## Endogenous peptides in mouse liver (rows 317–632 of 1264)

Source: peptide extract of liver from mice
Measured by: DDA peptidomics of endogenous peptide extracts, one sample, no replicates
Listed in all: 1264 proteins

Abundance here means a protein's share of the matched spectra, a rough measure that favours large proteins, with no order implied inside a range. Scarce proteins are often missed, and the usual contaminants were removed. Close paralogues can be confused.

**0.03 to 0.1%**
RIKEN cDNA 2200002D01 gene (2200002D01Rik) [Q9D809]; Arylacetamide deacetylase (Aadac) [Q99PG0]; ATP-binding cassette sub-family D member 3 (Abcd3) [P55096]; Putative protein-lysine deacylase ABHD14B (Abhd14b) [Q8VCR7]; Protein ABHD18 (Abhd18) [Q8C1A9]; Acyl-CoA dehydrogenase family member 11 (Acad11) [Q80XL6]; Long-chain specific acyl-CoA dehydrogenase, mitochondrial (Acadl) [P51174]; Medium-chain specific acyl-CoA dehydrogenase, mitochondrial (Acadm) [P45952]; Aconitate hydratase, mitochondrial (Aco2) [Q99KI0].
Malonate--CoA ligase ACSF3, mitochondrial (Acsf3) [Q3URE1]; Actin, cytoplasmic 2 (Actg1) [P63260]; Alpha-actinin-4 (Actn4) [P57780]; Aminoacylase-1 (Acy1) [Q99JW2]; N-acyl-aromatic-L-amino acid amidohydrolase (carboxylate-forming) (Acy3) [Q91XE4]; AFG1-like ATPase (Afg1l) [Q3V384]; Alanine--glyoxylate aminotransferase (Agxt) [O35423]; Alanine--glyoxylate aminotransferase 2, mitochondrial (Agxt2) [Q3UEG6]; Activator of 90 kDa heat shock protein ATPase homolog 1 (Ahsa1) [Q8BK64].
Adenylate kinase 4, mitochondrial (Ak4) [Q9WUR9]; Aldo-keto reductase AKR1C12 (Akr1c12) [Q9R0M7]; 3-alpha-hydroxysteroid dehydrogenase type 1 (Akr1c14) [Q91WT7]; Aldo-keto reductase family 1 member D1 (Akr1d1) [Q8VCX1]; Aldehyde dehydrogenase 1A1 (Aldh1a1) [P24549]; Cytosolic 10-formyltetrahydrofolate dehydrogenase (Aldh1l1) [Q8R0Y6]; Succinate-semialdehyde dehydrogenase, mitochondrial (Aldh5a1) [Q8BWF0]; Alpha-aminoadipic semialdehyde dehydrogenase (Aldh7a1) [Q9DBF1]; THO complex subunit 4 (Alyref) [O08583].
Probable imidazolonepropionase (Amdhd1) [Q9DBA8]; AP-3 complex subunit beta-1 (Ap3b1) [Q9Z1T1]; Apolipoprotein B-100 (Apob) [E9Q414]; ADP-ribosylation factor GTPase-activating protein 2 (Arfgap2) [Q99K28]; Actin-related protein 2/3 complex subunit 2 (Arpc2) [Q9CVB6]; Arsenite methyltransferase (As3mt) [Q91WU5]; Argininosuccinate lyase (Asl) [Q91YI0]; ATP synthase F(1) complex subunit gamma, mitochondrial (Atp5f1c) [Q91VR2]; ATP synthase F(1) complex subunit delta, mitochondrial (Atp5f1d) [Q9D3D9].
ATPase inhibitor, mitochondrial (Atp5if1) [O35143]; ATP synthase F(0) complex subunit e, mitochondrial (Atp5me) [Q06185]; ATP synthase F(0) complex subunit f, mitochondrial (Atp5mf) [P56135]; ATP synthase F(0) complex subunit g, mitochondrial (Atp5mg) [Q9CPQ8]; ATP synthase F(0) complex subunit k, mitochondrial (Atp5mk) [Q78IK2]; ATP synthase peripheral stalk subunit b, mitochondrial (Atp5pb) [Q9CQQ7]; B-cell receptor-associated protein 31 (Bcap31) [Q61335]; 3'(2'),5'-bisphosphate nucleotidase 1 (Bpnt1) [Q9Z0S1]; Transcription factor BTF3 (Btf3) [Q64152].
eIF5-mimic protein 2 (Bzw1) [Q9CQC6]; Complement C3 (C3) [P01027]; Caldesmon 1 (Cald1) [E9QA15]; Caveolae-associated protein 2 (Cavin2) [Q63918]; Carbonyl reductase [NADPH] 1 (Cbr1) [P48758]; Protein CDV3 (Cdv3) [Q4VAA2]; Ceramide synthase 2 (Cers2) [Q924Z4]; Liver carboxylesterase 1 (Ces1) [Q8VCC2]; Acylcarnitine hydrolase (Ces2c) [Q91WG0].
Pyrethroid hydrolase Ces2e (Ces2e) [Q8BK48]; Cofilin-1 (Cfl1) [P18760]; Choline dehydrogenase, mitochondrial (Chdh) [Q8BJ64]; ATP-dependent clpX-like chaperone, mitochondrial (Clpx) [Q9JHS4]; Clathrin heavy chain 1 (Cltc) [Q68FD5]; Citramalyl-CoA lyase, mitochondrial (Clybl) [Q8R4N0]; Collagen alpha-1(VI) chain (Col6a1) [Q04857]; Catechol O-methyltransferase (Comt) [O88587]; Coatomer subunit beta (Copb1) [Q9JIF7].
Coatomer subunit gamma-1 (Copg1) [Q9QZE5]; Ubiquinone biosynthesis protein COQ9, mitochondrial (Coq9) [Q8K1Z0]; Cytochrome c oxidase subunit 5A, mitochondrial (Cox5a) [P12787]; Cysteine-rich protein 1 (Crip1) [P63254]; Cysteine-rich protein 2 (Crip2) [Q9DCT8]; Quinone oxidoreductase (Cryz) [P47199]; Quinone oxidoreductase-like protein 2 (Cryzl2) [Q3UNZ8]; Citrate synthase, mitochondrial (Cs) [Q9CZU6]; Cysteine sulfinic acid decarboxylase (Csad) [Q9DBE0].
Cystatin-B (Cstb) [Q62426]; Cathepsin Z (Ctsz) [Q9WUU7]; Cullin-4A (Cul4a) [Q3TCH7]; Cytochrome b5 (Cyb5a) [P56395]; Cytochrome b5 type B (Cyb5b) [Q9CQX2]; Cytochrome P450 2C44 (Cyp2c23) [E9Q5K4]; Cytochrome P450 2E1 (Cyp2e1) [Q05421]; Cytochrome P450 2F2 (Cyp2f2) [P33267]; Cytochrome P450 4A10 (Cyp4a10) [O88833].
Cytochrome P450 4B1 (Cyp4b1) [Q64462]; Lipoamide acyltransferase component of branched-chain alpha-keto acid dehydrogenase complex, mitochondrial (Dbt) [P53395]; D-dopachrome decarboxylase (Ddt) [O35215]; Probable ATP-dependent RNA helicase DDX6 (Ddx6) [P54823]; Peroxisomal 2,4-dienoyl-CoA reductase [(3E)-enoyl-CoA-producing] (Decr2) [Q9WV68]; Dehydrogenase/reductase SDR family member 4 (Dhrs4) [Q99LB2]; 2-oxoadipate dehydrogenase complex component E1 (Dhtkd1) [A2ATU0]; Dihydrolipoyl dehydrogenase, mitochondrial (Dld) [O08749]; DnaJ homolog subfamily A member 3, mitochondrial (Dnaja3) [Q99M87].
DnaJ homolog subfamily B member 11 (Dnajb11) [Q99KV1]; DnaJ homolog subfamily C member 11 (Dnajc11) [Q5U458]; DNL-type zinc finger protein (Dnlz) [Q9D113]; Aspartyl aminopeptidase (Dnpep) [Q9Z2W0]; Dipeptidyl peptidase 2 (Dpp7) [Q9ET22]; Dihydropyrimidinase (Dpys) [Q9EQF5]; Evolutionarily conserved signaling intermediate in Toll pathway, mitochondrial (Ecsit) [Q9QZH6]; Elongation factor 1-gamma (Eef1g) [Q9D8N0]; Elongation factor 2 (Eef2) [P58252].
Eukaryotic translation initiation factor 3 subunit A (Eif3a) [P23116]; Eukaryotic translation initiation factor 4 gamma 1 (Eif4g1) [Q6NZJ6]; Eukaryotic translation initiation factor 4H (Eif4h) [Q9WUK2]; Endonuclease G, mitochondrial (Endog) [O08600]; Alpha-enolase (Eno1) [P17182]; ERO1-like protein beta (Ero1b) [Q8R2E9]; Endoplasmic reticulum resident protein 29 (Erp29) [P57759]; S-formylglutathione hydrolase (Esd) [Q9R0P3]; Electron transfer flavoprotein subunit alpha, mitochondrial (Etfa) [Q99LC5].
Electron transfer flavoprotein-ubiquinone oxidoreductase, mitochondrial (Etfdh) [Q921G7]; Electron transfer flavoprotein regulatory factor 1 (Etfrf1) [Q91V16]; Persulfide dioxygenase ETHE1, mitochondrial (Ethe1) [Q9DCM0]; Prothrombin (F2) [P19221]; Acyl-CoA 6-desaturase (Fads2) [Q9Z0R9]; Protein FAM107B (Fam107b) [Q3TGF2]; Protein FAM210B, mitochondrial (Fam210b) [Q9D8B6]; Phenylalanine--tRNA ligase alpha subunit (Farsa) [Q8C0C7]; Peptidyl-prolyl cis-trans isomerase FKBP8 (Fkbp8) [O35465].
Flavin-containing monooxygenase 1 (Fmo1) [P50285]; Lysosomal alpha-glucosidase (Gaa) [P70699]; Neutral alpha-glucosidase AB (Ganab) [Q8BHN3]; Glutamine amidotransferase-like class 1 domain-containing protein 3, mitochondrial (Gatd3) [Q9D172]; 1,4-alpha-glucan-branching enzyme (Gbe1) [Q9D6Y9]; GTP cyclohydrolase 1 (Gch1) [Q05915]; Glutamate--cysteine ligase regulatory subunit (Gclm) [O09172]; Glyoxalase domain-containing protein 4 (Glod4) [Q9CPV4]; Glycine N-acyltransferase (Glyat) [Q91XE0].
Glycine N-acyltransferase-like protein (Gm4952) [Q5FW57]; Mannose-1-phosphate guanylyltransferase catalytic subunit beta (Gmppb) [Q8BTZ7]; Guanine nucleotide-binding protein G(I)/G(S)/G(O) subunit gamma-5 (Gng5) [Q80SZ7]; Glycerol-3-phosphate dehydrogenase [NAD(+)], cytoplasmic (Gpd1) [P13707]; Alanine aminotransferase 2 (Gpt2) [Q8BGT5]; GrpE protein homolog 1, mitochondrial (Grpel1) [Q99LP6]; Guanylate kinase (Guk1) [Q64520]; L-gulonolactone oxidase (Gulo) [P58710]; Glycophorin-A (Gypa) [P14220].
Histone H1.3 (H1-3) [P43277]; Histone H1.4 (H1-4) [P43274]; Histone H2A type 1-K (H2ac15) [Q8CGP7]; Histidine ammonia-lyase (Hal) [P35492]; Histidine--tRNA ligase, cytoplasmic (Hars1) [Q61035]; Hepatoma-derived growth factor (Hdgf) [P51859]; Homogentisate 1,2-dioxygenase (Hgd) [O09173]; HIG1 domain family member 1A, mitochondrial (Higd1a) [Q9JLR9]; Porphobilinogen deaminase (Hmbs) [P22907].
High mobility group protein B1 (Hmgb1) [P63158]; Non-histone chromosomal protein HMG-17 (Hmgn2) [P09602]; Heterogeneous nuclear ribonucleoprotein A1 (Hnrnpa1) [P49312]; Heterogeneous nuclear ribonucleoproteins A2/B1 (Hnrnpa2b1) [O88569]; Heterogeneous nuclear ribonucleoproteins C1/C2 (Hnrnpc) [Q9Z204]; Heterogeneous nuclear ribonucleoprotein L (Hnrnpl) [Q8R081]; 3-hydroxyacyl-CoA dehydrogenase type-2 (Hsd17b10) [O08756]; Estradiol 17-beta-dehydrogenase 11 (Hsd17b11) [Q9EQ06]; Hydroxysteroid dehydrogenase-like protein 2 (Hsdl2) [Q2TPA8].
Heat shock protein HSP 90-beta (Hsp90ab1) [P11499]; Endoplasmin (Hsp90b1) [P08113]; Heat shock cognate 71 kDa protein (Hspa8) [P63017]; Isocitrate dehydrogenase (Idh3b) [Q91VA7]; MICOS complex subunit Mic60 (Immt) [Q8CAQ8]; Integrin beta-1 (Itgb1) [P09055]; Inosine triphosphate pyrophosphatase (Itpa) [Q9D892]; Inositol 1,4,5-trisphosphate-gated calcium channel ITPR1 (Itpr1) [P11881]; Alpha-ketoglutarate dehydrogenase component 4 (Kgd4) [Q9CQX8].
Lysosome-associated membrane glycoprotein 2 (Lamp2) [P17047]; Probable leucine--tRNA ligase, mitochondrial (Lars2) [Q8VDC0]; L-lactate dehydrogenase A chain (Ldha) [P06151]; Mitochondrial proton/calcium exchanger protein (Letm1) [Q9Z2I0]; Prelamin-A/C (Lmna) [P48678]; Lon protease homolog 2, peroxisomal (Lonp2) [Q9DBN5]; Leucine-rich PPR motif-containing protein, mitochondrial (Lrpprc) [Q6PB66]; Leucine-rich repeat-containing protein 59 (Lrrc59) [Q922Q8]; LYR motif-containing protein 2 (Lyrm2) [Q8R033].
Methylcrotonoyl-CoA carboxylase subunit alpha, mitochondrial (Mccc1) [Q99MR8]; Methylcrotonoyl-CoA carboxylase beta chain, mitochondrial (Mccc2) [Q3ULD5]; Corrinoid adenosyltransferase MMAB (Mmab) [Q9D273]; Large ribosomal subunit protein uL10m (Mrpl10) [Q3TBW2]; Large ribosomal subunit protein bL17m (Mrpl17) [Q9D8P4]; Large ribosomal subunit protein mL52 (Mrpl52) [Q9D0Y8]; Large ribosomal subunit protein mL53 (Mrpl53) [Q9D1H8]; Small ribosomal subunit protein uS2m (Mrps2) [Q924T2]; Small ribosomal subunit protein mS34 (Mrps34) [Q9JIK9].
NADH-ubiquinone oxidoreductase chain 4 (Mtnd4) [P03911]; Poly(A) RNA polymerase, mitochondrial (Mtpap) [Q9D0D3]; Myosin-9 (Myh9) [Q8VDD5]; N-alpha-acetyltransferase 15, NatA auxiliary subunit (Naa15) [Q80UM3]; N-alpha-acetyltransferase 30 (Naa30) [Q8CES0]; Protein NDRG2 (Ndrg2) [Q9QYG0]; NADH dehydrogenase [ubiquinone] 1 alpha subcomplex subunit 10, mitochondrial (Ndufa10) [Q99LC3]; NADH dehydrogenase [ubiquinone] 1 alpha subcomplex subunit 2 (Ndufa2) [Q9CQ75]; NADH dehydrogenase [ubiquinone] 1 alpha subcomplex subunit 6 (Ndufa6) [Q9CQZ5].
NADH dehydrogenase [ubiquinone] 1 alpha subcomplex subunit 7 (Ndufa7) [Q9Z1P6]; NADH dehydrogenase [ubiquinone] 1 beta subcomplex subunit 3 (Ndufb3) [Q9CQZ6]; NADH dehydrogenase [ubiquinone] 1 beta subcomplex subunit 6 (Ndufb6) [Q3UIU2]; NADH dehydrogenase [ubiquinone] 1 beta subcomplex subunit 7 (Ndufb7) [Q9CR61]; NADH dehydrogenase [ubiquinone] iron-sulfur protein 7, mitochondrial (Ndufs7) [Q9DC70]; NADH dehydrogenase [ubiquinone] flavoprotein 1, mitochondrial (Ndufv1) [Q91YT0]; NFU1 iron-sulfur cluster scaffold homolog, mitochondrial (Nfu1) [Q9QZ23]; Protein NipSnap homolog 3B (Nipsnap3b) [Q9CQE1]; Deaminated glutathione amidase (Nit1) [Q8VDK1].
Omega-amidase NIT2 (Nit2) [Q9JHW2]; Ribosyldihydronicotinamide dehydrogenase [quinone] (Nqo2) [Q9JI75]; 5'(3')-deoxyribonucleotidase, cytosolic type (Nt5c) [Q9JM14]; Acyl-coenzyme A diphosphatase NUDT19 (Nudt19) [P11930]; Peroxisomal coenzyme A diphosphatase NUDT7 (Nudt7) [Q99P30]; 2-oxoglutarate dehydrogenase complex component E1 (Ogdh) [Q60597]; Osteoclast-stimulating factor 1 (Ostf1) [Q62422]; Protein disulfide-isomerase (P4hb) [P09103]; Polyadenylate-binding protein 1 (Pabpc1) [P29341].
Platelet-activating factor acetylhydrolase IB subunit alpha1 (Pafah1b3) [Q61205]; Serine/threonine-protein kinase PAK 2 (Pak2) [Q8CIN4]; Pterin-4-alpha-carbinolamine dehydratase (Pcbd1) [P61458]; Protein disulfide-isomerase A3 (Pdia3) [P27773]; Protein disulfide-isomerase A4 (Pdia4) [P08003]; Sister chromatid cohesion protein PDS5 homolog A (Pds5a) [Q6A026]; Peroxisomal membrane protein 11A (Pex11a) [Q9Z211]; Phosphoglycerate mutase 1 (Pgam1) [Q9DBJ1]; Phosphoglucomutase-1 (Pgm1) [Q9D0F9].
Prohibitin 1 (Phb1) [P67778]; Pleckstrin homology-like domain family A member 1 (Phlda1) [Q62392]; Phytanoyl-CoA dioxygenase, peroxisomal (Phyh) [O35386]; 5-phosphohydroxy-L-lysine phospho-lyase (Phykpl) [Q8R1K4]; Polymeric immunoglobulin receptor (Pigr) [O70570]; Peroxisomal sarcosine oxidase (Pipox) [Q9D826]; Phosphatidylserine decarboxylase proenzyme, mitochondrial (Pisd) [Q8BSF4]; Pleiotropic regulator 1 (Plrg1) [Q922V4]; Phosphomevalonate kinase (Pmvk) [Q9D1G2].
Polymerase delta-interacting protein 3 (Poldip3) [Q8BG81]; Peptidyl-prolyl cis-trans isomerase B (Ppib) [P24369]; Peptidyl-prolyl cis-trans isomerase D (Ppid) [Q9CR16]; Protoporphyrinogen oxidase (Ppox) [P51175]; Protein phosphatase 1 regulatory subunit 7 (Ppp1r7) [Q3UM45]; Palmitoyl-protein thioesterase 1 (Ppt1) [O88531]; Thioredoxin-dependent peroxide reductase, mitochondrial (Prdx3) [P20108]; Peroxiredoxin-6 (Prdx6) [O08709]; Proteasome subunit alpha type-6 (Psma6) [Q9QUM9].
26S proteasome non-ATPase regulatory subunit 5 (Psmd5) [Q8BJY1]; 26S proteasome non-ATPase regulatory subunit 6 (Psmd6) [Q99JI4]; Peroxisomal membrane protein 4 (Pxmp4) [Q9JJW0]; Uncharacterized protein C15orf61 homolog (Q0VG49); Sulfotransferase (Q9R1S5); Dihydropteridine reductase (Qdpr) [Q8BVI4]; Ras-related protein Rab-10 (Rab10) [P61027]; Ras-related protein Rab-6A (Rab6a) [P35279]; Small ribosomal subunit protein RACK1 (Rack1) [P68040].
Probable RNA-binding protein 19 (Rbm19) [Q8R3C6]; Required for meiotic nuclear division protein 1 homolog (Rmnd1) [Q8CI78]; Large ribosomal subunit protein uL5 (Rpl11) [Q9CXW4]; Large ribosomal subunit protein eL15 (Rpl15) [Q9CZM2]; Large ribosomal subunit protein eL21 (Rpl21) [O09167]; Large ribosomal subunit protein eL22 (Rpl22) [P67984]; Large ribosomal subunit protein uL23 (Rpl23a) [P62751]; Large ribosomal subunit protein uL15 (Rpl27a) [P14115]; Large ribosomal subunit protein uL3 (Rpl3) [P27659].
Large ribosomal subunit protein eL32 (Rpl32) [P62911]; Large ribosomal subunit protein eL36 (Rpl36) [P47964]; Large ribosomal subunit protein eL39 (Rpl39) [P62892]; Large ribosomal subunit protein uL4 (Rpl4) [Q9D8E6]; Large ribosomal subunit protein uL2 (Rpl8) [P62918]; Large ribosomal subunit protein uL6 (Rpl9) [P51410]; Large ribosomal subunit protein uL10 (Rplp0) [P14869]; Small ribosomal subunit protein uS15 (Rps13) [P62301]; Small ribosomal subunit protein uS9 (Rps16) [P14131].
Small ribosomal subunit protein eS7 (Rps7) [P62082]; Small ribosomal subunit protein eS8 (Rps8) [P62242]; Ras-related GTP-binding protein A (Rraga) [Q80X95]; Ribosome-binding protein 1 (Rrbp1) [Q99PL5]; Acyl-CoA desaturase 1 (Scd1) [P13516]; L-serine dehydratase/L-threonine deaminase (Sds) [Q8VBT2]; SEC14-like protein 2 (Sec14l2) [Q99J08]; Protein transport protein Sec61 subunit gamma (Sec61g) [P60060]; Selenium-binding protein 2 (Selenbp2) [Q63836].
Alpha-1-antitrypsin 1-5 (Serpina1e) [Q00898]; Glia-derived nexin (Serpine2) [Q07235]; Alpha-2-antiplasmin (Serpinf2) [Q61247]; Adapter Sh3bgrl (Sh3bgrl) [Q9JJU8]; Tricarboxylate transport protein, mitochondrial (Slc25a1) [Q8JZU2]; Mitochondrial 2-oxoglutarate/malate carrier protein (Slc25a11) [Q9CR62]; Mitochondrial carnitine/acylcarnitine carrier protein (Slc25a20) [Q9Z2Z6]; Solute carrier organic anion transporter family member 1A1 (Slco1a1) [Q9QXZ6]; NHP2-like protein 1 (Snu13) [Q9D0T1].
Superoxide dismutase [Mn], mitochondrial (Sod2) [P09671]; Signal recognition particle subunit SRP54 (Srp54) [P14576]; Serine/arginine repetitive matrix protein 2 (Srrm2) [Q8BTI8]; Hsc70-interacting protein (St13) [Q99L47]; Dolichyl-diphosphooligosaccharide--protein glycosyltransferase subunit STT3A (Stt3a) [P46978]; Sulfite oxidase, mitochondrial (Suox) [Q8R086]; Tax1-binding protein 3 (Tax1bp3) [Q9DBG9]; Treacle protein (Tcof1) [O08784]; Tryptophan 2,3-dioxygenase (Tdo2) [P48776].
Serotransferrin (Tf) [Q921I1]; Transcription factor A, mitochondrial (Tfam) [P40630]; Triokinase/FMN cyclase (Tkfc) [Q8VC30]; Translation machinery-associated protein 7 (Tma7) [Q8K003]; Transmembrane emp24 domain-containing protein 7 (Tmed7) [D3YZZ5]; Transmembrane protein 14C (Tmem14c) [Q9CQN6]; Transmembrane protein 33 (Tmem33) [Q9CR67]; Thiol S-methyltransferase TMT1B (Tmt1b) [Q9DD20]; Mitochondrial import receptor subunit TOM20 homolog (Tomm20) [Q9DCC8].
Mitochondrial import receptor subunit TOM5 homolog (Tomm5) [B1AXP6]; Tetratricopeptide repeat protein 36 (Ttc36) [Q8VBW8]; Tubulin alpha-1B chain (Tuba1b) [P05213]; Thioredoxin (Txn) [P10639]; Ubiquitin-ribosomal protein eL40 fusion protein (Uba52) [P62984]; E3 ubiquitin-protein ligase UBR4 (Ubr4) [A2AN08]; UDP-glucuronosyltransferase 1A7 (Ugt1a7) [Q6ZQM8]; UDP-glucuronosyltransferase 2A3 (Ugt2a3) [Q8BWQ1]; UDP-glucuronosyltransferase (Ugt2b1) [Q8R084].
UDP-glucuronosyltransferase (Ugt2b34) [Q8K154]; UDP-glucuronosyltransferase (Ugt2b36) [Q3UEP4]; Ubiquinol-cytochrome c reductase complex assembly factor 4 (Uqcc4) [Q6RUT7]; Cytochrome b-c1 complex subunit 10 (Uqcr11) [Q9CPX8]; Cytochrome b-c1 complex subunit 6, mitochondrial (Uqcrh) [P99028]; 5-hydroxyisourate hydrolase (Urah) [Q9CRB3]; Vitronectin (Vtn) [P29788]; von Willebrand factor A domain-containing protein 8 (Vwa8) [Q8CC88]; Tryptophan--tRNA ligase, mitochondrial (Wars2) [Q9CYK1].
Xaa-Pro aminopeptidase 3 (Xpnpep3) [B7ZMP1].